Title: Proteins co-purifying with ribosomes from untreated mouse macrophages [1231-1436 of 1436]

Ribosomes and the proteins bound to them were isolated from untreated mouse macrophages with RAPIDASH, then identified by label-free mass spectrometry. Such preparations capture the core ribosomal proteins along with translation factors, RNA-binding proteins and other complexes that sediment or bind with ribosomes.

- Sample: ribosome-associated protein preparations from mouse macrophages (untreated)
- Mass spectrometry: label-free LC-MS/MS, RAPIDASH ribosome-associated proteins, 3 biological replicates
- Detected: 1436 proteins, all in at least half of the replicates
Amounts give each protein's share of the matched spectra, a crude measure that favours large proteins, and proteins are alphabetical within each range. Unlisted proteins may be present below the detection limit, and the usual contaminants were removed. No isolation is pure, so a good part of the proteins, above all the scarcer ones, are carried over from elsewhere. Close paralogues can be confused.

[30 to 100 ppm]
- Abhd12, Lysophosphatidylserine lipase ABHD12 [Q99LR1]  usual location: endoplasmic reticulum and mitochondrion
- Acad9, Complex I assembly factor ACAD9, mitochondrial [Q8JZN5]  usual location: mitochondrion
- Ago4, Protein argonaute-4 [Q8CJF8]  usual location: cytoplasm and p-body
- Ahsa1, Activator of 90 kDa heat shock protein ATPase homolog 1 [Q8BK64]  usual location: cytoplasm and cytosol
- Aifm1, Apoptosis-inducing factor 1, mitochondrial [Q9Z0X1]  usual location: mitochondrion and cytoplasm
- Akap13, A-kinase anchor protein 13 [E9Q394]  usual location: cytoplasm and cytosol
- Akap9, A-kinase anchor protein 9 [Q70FJ1]  usual location: Golgi and cytoplasm
- Anapc4, Anaphase-promoting complex subunit 4 [Q91W96]  usual location: nucleus
- Anxa6, Annexin A6 [P14824]  usual location: cytoplasm and melanosome
- App, Amyloid-beta precursor protein [P12023]  usual location: cell membrane and membrane
- Arfgef1, Brefeldin A-inhibited guanine nucleotide-exchange protein 1 [G3X9K3]  usual location: cytoplasm and perinuclear region
- Arhgap17, Rho GTPase-activating protein 17 [Q3UIA2]  usual location: membrane and cytoplasm
- Arhgap45, Rho GTPase-activating protein 45 [Q3TBD2]  usual location: cytoplasm and cell projection
- Arl6ip4, ADP-ribosylation factor-like protein 6-interacting protein 4 [Q9JM93]  usual location: nucleus and nucleolus
- Asah1, Acid ceramidase [Q9WV54]  usual location: lysosome and secreted
- Ash2l, Set1/Ash2 histone methyltransferase complex subunit ASH2 [Q91X20]  usual location: nucleus
- Atp5f1e, ATP synthase F(1) complex subunit epsilon, mitochondrial [P56382]  usual location: mitochondrion
- Atp6v1f, V-type proton ATPase subunit F [Q9D1K2]  usual location: cytoplasmic vesicle and secretory vesicle
- Bag2, BAG family molecular chaperone regulator 2 [Q91YN9]
- Baz1a, Bromodomain adjacent to zinc finger domain protein 1A [O88379]  usual location: nucleus
- Cand1, Cullin-associated NEDD8-dissociated protein 1 [Q6ZQ38]  usual location: cytoplasm and nucleus
- Cd44, CD44 antigen [P15379]  usual location: cell membrane and cell projection
- Cdk5, Cyclin-dependent kinase 5 [P49615]  usual location: nucleus and cytoplasm
- Cdk5rap3, CDK5 regulatory subunit-associated protein 3 [Q99LM2]  usual location: endoplasmic reticulum and cytoplasm
- Cdk6, Cyclin-dependent kinase 6 [Q64261]  usual location: cytoplasm and nucleus
- Cdk9, Cyclin-dependent kinase 9 [Q99J95]  usual location: nucleus and cytoplasm
- Ciao2b, Cytosolic iron-sulfur assembly component 2B [Q9D187]  usual location: nucleus and cytoplasm
- Clpb, Mitochondrial disaggregase [Q60649]  usual location: mitochondrion
- Cog2, Conserved oligomeric Golgi complex subunit 2 [Q921L5]  usual location: Golgi
- Cotl1, Coactosin-like protein [Q9CQI6]  usual location: cytoplasm and cytoskeleton
- Ctsa, Lysosomal protective protein [P16675]  usual location: lysosome
- Ctsc, Dipeptidyl peptidase 1 [P97821]  usual location: lysosome
- Cyb5a, Cytochrome b5 [P56395]  usual location: endoplasmic reticulum and microsome membrane
- Cyp4v2, Cytochrome P450 4V2 [Q9DBW0]  usual location: endoplasmic reticulum
- Cyth4, Cytohesin-4 [Q80YW0]  usual location: cell membrane
- Dbn1, Drebrin [Q9QXS6]  usual location: cytoplasm and cell projection
- Dbnl, Drebrin-like protein [Q62418]  usual location: cytoplasm and cytoskeleton
- Ddx39a, ATP-dependent RNA helicase DDX39A [Q8VDW0]  usual location: nucleus and cytoplasm
- Ddx4, ATP-dependent RNA helicase DDX4 [Q61496]  usual location: cytoplasm and perinuclear region
- Derl2, Derlin-2 [Q8BNI4]  usual location: endoplasmic reticulum
- Dhx57, Putative ATP-dependent RNA helicase DHX57 [Q6P5D3]
- Dnajb6, DnaJ homolog subfamily B member 6 [O54946]  usual location: cytoplasm and perinuclear region
- Dock10, Dedicator of cytokinesis protein 10 [Q8BZN6]  usual location: nucleus and cytoplasm
- Dop1b, Protein DOP1B [Q3UHQ6]  usual location: early endosome membrane and Golgi
- Dstn, Destrin [Q9R0P5]
- Dusp12, Dual specificity protein phosphatase 12 [Q9D0T2]  usual location: nucleus and cytoplasm
- Dynll1, Dynein light chain 1, cytoplasmic [P63168]  usual location: cytoplasm and cytoskeleton
- Ehd2, EH domain-containing protein 2 [Q8BH64]  usual location: cell membrane and membrane
- Eif1, Eukaryotic translation initiation factor 1 [P48024]  usual location: cytoplasm
- Eipr1, EARP and GARP complex-interacting protein 1 [Q8K0G5]  usual location: Golgi
- Eloc, Elongin-C [P83940]  usual location: nucleus
- Emc1, ER membrane protein complex subunit 1 [Q8C7X2]  usual location: endoplasmic reticulum
- Emc7, Endoplasmic reticulum membrane protein complex subunit 7 [Q9EP72]  usual location: endoplasmic reticulum
- Epb41l1, Band 4.1-like protein 1 [Q9Z2H5]  usual location: cytoplasm and cytoskeleton
- Esyt2, Extended synaptotagmin-2 [Q3TZZ7]  usual location: cell membrane and endoplasmic reticulum
- Exoc5, Exocyst complex component 5 [Q3TPX4]  usual location: cytoplasm and midbody
- Exoc6, Exocyst complex component 6 [Q8R313]  usual location: cytoplasm and perinuclear region
- Exosc10, Exosome complex component 10 [P56960]  usual location: cytoplasm and nucleus
- Exosc2, Exosome complex component RRP4 [Q8VBV3]  usual location: cytoplasm and nucleus
- Exosc7, Exosome complex exonuclease RRP42 [Q9D0M0]  usual location: nucleus and nucleolus
- F8a1, 40-kDa huntingtin-associated protein [Q00558]  usual location: cytoplasm and nucleus
- Fam98a, Protein FAM98A [Q3TJZ6]
- Fcho2, F-BAR domain only protein 2 [Q3UQN2]  usual location: membrane and clathrin-coated pit
- Fyb1, FYN-binding protein 1 [O35601]  usual location: cytoplasm and nucleus
- Fyn, Tyrosine-protein kinase Fyn [P39688]  usual location: cytoplasm and nucleus
- Gid4, Glucose-induced degradation protein 4 homolog [Q9CPY6]
- Gmfb, Glia maturation factor beta [Q9CQI3]
- Gna13, Guanine nucleotide-binding protein subunit alpha-13 [P27601]  usual location: membrane and melanosome
- Gnas, Guanine nucleotide-binding protein G(s) subunit alpha isoforms short [P63094]  usual location: cell membrane
- Gnb4, Guanine nucleotide-binding protein subunit beta-4 [P29387]
- Gnl2, Nucleolar GTP-binding protein 2 [Q99LH1]  usual location: nucleus and nucleolus
- Gsdma, Gasdermin-A [Q9EST1]  usual location: cytoplasm and perinuclear region
- H2-Q10, H-2 class I histocompatibility antigen, Q10 alpha chain [P01898]  usual location: membrane
- H2-Q7, H-2 class I histocompatibility antigen, Q7 alpha chain [P14429]  usual location: membrane
- H2-Q8, H-2 class I histocompatibility antigen, Q8 alpha chain [P14430]  usual location: membrane
- H2-Q9, H-2 class I histocompatibility antigen, Q9 alpha chain [P14431]  usual location: membrane
- Hbb-b1, Hemoglobin subunit beta-1 [P02088]
- Hck, Tyrosine-protein kinase HCK [P08103]  usual location: cytoplasmic vesicle and secretory vesicle
- Hmox1, Heme oxygenase 1 [P14901]  usual location: endoplasmic reticulum
- Hnrnpll, Heterogeneous nuclear ribonucleoprotein L-like [Q921F4]
- Hsd17b11, Estradiol 17-beta-dehydrogenase 11 [Q9EQ06]  usual location: endoplasmic reticulum and lipid droplet
- Hspa4, Heat shock 70 kDa protein 4 [Q61316]  usual location: cytoplasm
- Ifitm3, Interferon-induced transmembrane protein 3 [Q9CQW9]  usual location: cell membrane and late endosome membrane
- Itprid2, Protein ITPRID2 [Q922B9]  usual location: cytoplasm
- Khdrbs1, KH domain-containing, RNA-binding, signal transduction-associated protein 1 [Q60749]  usual location: nucleus and cytoplasm
- Klhdc4, Kelch domain-containing protein 4 [Q921I2]
- Ktn1, Kinectin [Q61595]  usual location: endoplasmic reticulum
- Las1l, Ribosomal biogenesis protein LAS1L [A2BE28]  usual location: nucleus and nucleolus
- Lbr, Delta(14)-sterol reductase LBR [Q3U9G9]  usual location: nucleus and cytoplasm
- Ldha, L-lactate dehydrogenase A chain [P06151]  usual location: cytoplasm
- Lgmn, Legumain [O89017]  usual location: lysosome
- Lrch1, Leucine-rich repeat and calponin homology domain-containing protein 1 [P62046]  usual location: cytoplasm
- Lsm2, U6 snRNA-associated Sm-like protein LSm2 [O35900]  usual location: nucleus
- Lsm3, U6 snRNA-associated Sm-like protein LSm3 [P62311]  usual location: nucleus
- Lyn, Tyrosine-protein kinase Lyn [P25911]  usual location: cell membrane and nucleus
- Mcm4, DNA replication licensing factor MCM4 [P49717]  usual location: nucleus and chromosome
- Mcm7, DNA replication licensing factor MCM7 [Q61881]  usual location: nucleus and chromosome
- Mecp2, Methyl-CpG-binding protein 2 [Q9Z2D6]  usual location: nucleus
- Med12, Mediator of RNA polymerase II transcription subunit 12 [A2AGH6]  usual location: nucleus
- Med4, Mediator of RNA polymerase II transcription subunit 4 [Q9CQA5]  usual location: nucleus
- Mlec, Malectin [Q6ZQI3]  usual location: endoplasmic reticulum
- Mrm3, rRNA methyltransferase 3, mitochondrial [Q5ND52]  usual location: mitochondrion
- Mrps14, Small ribosomal subunit protein uS14m [Q9CR88]  usual location: mitochondrion
- Mtpap, Poly(A) RNA polymerase, mitochondrial [Q9D0D3]  usual location: cytoplasm and mitochondrion
- Myh7b, Myosin-7B [A2AQP0]  usual location: membrane
- Ncf1, Neutrophil cytosol factor 1 [Q09014]  usual location: cytoplasm and cytosol
- Ndufb10, NADH dehydrogenase [ubiquinone] 1 beta subcomplex subunit 10 [Q9DCS9]  usual location: mitochondrion
- Ndufs5, NADH dehydrogenase [ubiquinone] iron-sulfur protein 5 [Q99LY9]  usual location: mitochondrion
- Necap2, Adaptin ear-binding coat-associated protein 2 [Q9D1J1]  usual location: cytoplasmic vesicle and clathrin-coated vesicle membrane
- Nhp2, H/ACA ribonucleoprotein complex subunit 2 [Q9CRB2]  usual location: nucleus and nucleolus
- Nisch, Nischarin [Q80TM9]  usual location: cell membrane and cytoplasm
- Nop53, Ribosome biogenesis protein NOP53 [Q8BK35]  usual location: nucleus and nucleolus
- Nsrp1, Nuclear speckle splicing regulatory protein 1 [Q5NCR9]  usual location: nucleus
- Nudt21, Cleavage and polyadenylation specificity factor subunit 5 [Q9CQF3]  usual location: nucleus and cytoplasm
- Ola1, Obg-like ATPase 1 [Q9CZ30]  usual location: cytoplasm and nucleus
- Pacsin2, Protein kinase C and casein kinase substrate in neurons protein 2 [Q9WVE8]  usual location: cytoplasm and cytoskeleton
- Pcyt1a, Choline-phosphate cytidylyltransferase A [P49586]  usual location: cytoplasm and cytosol
- Pgk1, Phosphoglycerate kinase 1 [P09411]  usual location: cytoplasm and cytosol
- Pi4k2a, Phosphatidylinositol 4-kinase type 2-alpha [Q2TBE6]  usual location: Golgi and membrane raft
- Pigk, GPI-anchor transamidase [Q9CXY9]  usual location: endoplasmic reticulum
- Pip4p2, Type 2 phosphatidylinositol 4,5-bisphosphate 4-phosphatase [Q9CZX7]  usual location: late endosome membrane and lysosome
- Pnpla7, Patatin-like phospholipase domain-containing protein 7 [A2AJ88]  usual location: endoplasmic reticulum and lipid droplet
- Polr2i, DNA-directed RNA polymerase II subunit RPB9 [P60898]  usual location: nucleus and nucleolus
- Polr3d, DNA-directed RNA polymerase III subunit RPC4 [Q91WD1]  usual location: nucleus
- Ppan, Suppressor of SWI4 1 homolog [Q91YU8]  usual location: nucleus and nucleolus
- Ppp1ca, Serine/threonine-protein phosphatase PP1-alpha catalytic subunit [P62137]  usual location: cytoplasm and nucleus
- Ppp4r1, Serine/threonine-protein phosphatase 4 regulatory subunit 1 [Q8K2V1]
- Ppp6c, Serine/threonine-protein phosphatase 6 catalytic subunit [Q9CQR6]  usual location: mitochondrion and cytoplasm
- Prkar1a, cAMP-dependent protein kinase type I-alpha regulatory subunit [Q9DBC7]  usual location: cell membrane
- Prpf19, Pre-mRNA-processing factor 19 [Q99KP6]  usual location: nucleus and nucleoplasm
- Prpf3, U4/U6 small nuclear ribonucleoprotein Prp3 [Q922U1]  usual location: nucleus
- Prpf4, U4/U6 small nuclear ribonucleoprotein Prp4 [Q9DAW6]  usual location: nucleus
- Ptms, Parathymosin [Q9D0J8]
- Rab33b, Ras-related protein Rab-33B [O35963]  usual location: Golgi and preautophagosomal structure membrane
- Rab6a, Ras-related protein Rab-6A [P35279]  usual location: Golgi and cytoplasmic vesicle
- Rac2, Ras-related C3 botulinum toxin substrate 2 [Q05144]  usual location: cytoplasm and membrane
- Raf1, RAF proto-oncogene serine/threonine-protein kinase [Q99N57]  usual location: cytoplasm and cell membrane
- Rangap1, Ran GTPase-activating protein 1 [P46061]  usual location: cytoplasm and nucleus
- Rasal3, RAS protein activator like-3 [Q8C2K5]  usual location: cytoplasm and cell cortex
- Rbm3, RNA-binding protein 3 [O89086]  usual location: nucleus and cytoplasm
- Rftn1, Raftlin [Q6A0D4]  usual location: cell membrane and cytoplasm
- Rhog, Rho-related GTP-binding protein RhoG [P84096]  usual location: cell membrane
- Rnps1, RNA-binding protein with serine-rich domain 1 [Q99M28]  usual location: nucleus and cytoplasm
- Rpp38, Ribonuclease P protein subunit p38 [Q80UU2]  usual location: nucleus and nucleolus
- Rrp8, Ribosomal RNA-processing protein 8 [Q9DB85]  usual location: nucleus and nucleolus
- S100a4, Protein S100-A4 [P07091]  usual location: secreted and nucleus
- Safb, Scaffold attachment factor B1 [D3YXK2]  usual location: nucleus
- Safb2, Scaffold attachment factor B2 [Q80YR5]  usual location: cytoplasm and nucleus
- Sbf1, Myotubularin-related protein 5 [Q6ZPE2]  usual location: cytoplasm and perinuclear region
- Sdhb, Succinate dehydrogenase [ubiquinone] iron-sulfur subunit, mitochondrial [Q9CQA3]  usual location: mitochondrion
- Sec22b, Vesicle-trafficking protein SEC22b [O08547]  usual location: endoplasmic reticulum and Golgi
- Sec61b, Protein transport protein Sec61 subunit beta [Q9CQS8]  usual location: endoplasmic reticulum
- Septin2, Septin-2 [P42208]  usual location: cytoplasm and cytoskeleton
- Serpinf1, Pigment epithelium-derived factor [P97298]  usual location: secreted and melanosome
- Sf3b5, Splicing factor 3B subunit 5 [Q923D4]  usual location: nucleus
- Skap2, Src kinase-associated phosphoprotein 2 [Q3UND0]  usual location: cytoplasm
- Slc27a4, Long-chain fatty acid transport protein 4 [Q91VE0]  usual location: endoplasmic reticulum
- Slmap, Sarcolemmal membrane-associated protein [Q3URD3]  usual location: cell membrane and sarcolemma
- Smc3, Structural maintenance of chromosomes protein 3 [Q9CW03]  usual location: nucleus and chromosome
- Snrpa, U1 small nuclear ribonucleoprotein A [Q62189]  usual location: nucleus
- Sphk2, Sphingosine kinase 2 [Q9JIA7]  usual location: lysosome and cytoplasm
- Spp1, Osteopontin [P10923]  usual location: secreted
- Srrt, Serrate RNA effector molecule homolog [Q99MR6]  usual location: nucleus and nucleoplasm
- Srsf10, Serine/arginine-rich splicing factor 10 [Q9R0U0]  usual location: nucleus
- Srsf4, Serine/arginine-rich splicing factor 4 [Q8VE97]  usual location: nucleus
- Ssr3, Translocon-associated protein subunit gamma [Q9DCF9]  usual location: endoplasmic reticulum
- Ssr4, Translocon-associated protein subunit delta [Q62186]  usual location: endoplasmic reticulum
- Ssrp1, FACT complex subunit SSRP1 [Q08943]  usual location: nucleus and chromosome
- Sting1, Stimulator of interferon genes protein [Q3TBT3]  usual location: endoplasmic reticulum and cytoplasm
- Stx18, Syntaxin-18 [Q8VDS8]  usual location: endoplasmic reticulum and Golgi
- Stx5, Syntaxin-5 [Q8K1E0]  usual location: endoplasmic reticulum and Golgi
- Tamm41, Phosphatidate cytidylyltransferase, mitochondrial [Q3TUH1]  usual location: mitochondrion
- Taok1, Serine/threonine-protein kinase TAO1 [Q5F2E8]  usual location: cytoplasm
- Taok3, Serine/threonine-protein kinase TAO3 [Q8BYC6]  usual location: cytoplasm and cell membrane
- Tbc1d22a, TBC1 domain family member 22A [Q8R5A6]
- Tfb1m, Dimethyladenosine transferase 1, mitochondrial [Q8JZM0]  usual location: mitochondrion
- Tfrc, Transferrin receptor protein 1 [Q62351]  usual location: cell membrane and melanosome
- Thoc1, THO complex subunit 1 [Q8R3N6]  usual location: nucleus and nucleoplasm
- Thoc2, THO complex subunit 2 [B1AZI6]  usual location: nucleus and cytoplasm
- Thoc6, THO complex subunit 6 homolog [Q5U4D9]  usual location: nucleus
- Tkt, Transketolase [P40142]
- Tmed9, Transmembrane emp24 domain-containing protein 9 [Q99KF1]  usual location: endoplasmic reticulum and Golgi
- Tmem165, Putative divalent cation/proton antiporter TMEM165 [P52875]  usual location: Golgi
- Tmod1, Tropomodulin-1 [P49813]  usual location: cytoplasm and cytoskeleton
- Tor1aip1, Torsin-1A-interacting protein 1 [Q921T2]  usual location: nucleus
- Tpm3, Tropomyosin alpha-3 chain [P21107]  usual location: cytoplasm and cytoskeleton
- Tpp1, Tripeptidyl-peptidase 1 [O89023]  usual location: lysosome and melanosome
- Trim32, E3 ubiquitin-protein ligase TRIM32 [Q8CH72]  usual location: cytoplasm
- Trpv2, Transient receptor potential cation channel subfamily V member 2 [Q9WTR1]  usual location: cell membrane and cytoplasm
- Tsc1, Hamartin [Q9EP53]  usual location: lysosome and cytoplasm
- Ttn, Titin [A2ASS6]  usual location: cytoplasm and nucleus
- Txndc5, Thioredoxin domain-containing protein 5 [Q91W90]  usual location: endoplasmic reticulum
- Ube2g2, Ubiquitin-conjugating enzyme E2 G2 [P60605]  usual location: endoplasmic reticulum and lipid droplet
- Ugt1a7, UDP-glucuronosyltransferase 1A7 [Q6ZQM8]  usual location: endoplasmic reticulum
- Use1, Vesicle transport protein USE1 [Q9CQ56]  usual location: endoplasmic reticulum
- Usp5, Ubiquitin carboxyl-terminal hydrolase 5 [P56399]  usual location: cytoplasm and stress granule
- Vps41, Vacuolar protein sorting-associated protein 41 homolog [Q5KU39]  usual location: endosome membrane and late endosome membrane
- Vps4b, Vacuolar protein sorting-associated protein 4B [P46467]  usual location: late endosome membrane
- Vps53, Vacuolar protein sorting-associated protein 53 homolog [Q8CCB4]  usual location: Golgi and endosome membrane
- Washc2, WASH complex subunit 2 [Q6PGL7]  usual location: early endosome membrane and cell membrane
- Wdr18, WD repeat-containing protein 18 [Q4VBE8]  usual location: nucleus and nucleolus
- Wdr77, Methylosome protein WDR77 [Q99J09]  usual location: nucleus and cytoplasm
- Xpo1, Exportin-1 [Q6P5F9]  usual location: cytoplasm and nucleus
- Yes1, Tyrosine-protein kinase Yes [Q04736]  usual location: cell membrane and cytoplasm
- Zfr, Zinc finger RNA-binding protein [O88532]  usual location: nucleus and cytoplasm
- Zwilch, Protein zwilch homolog [Q8R060]  usual location: chromosome and centromere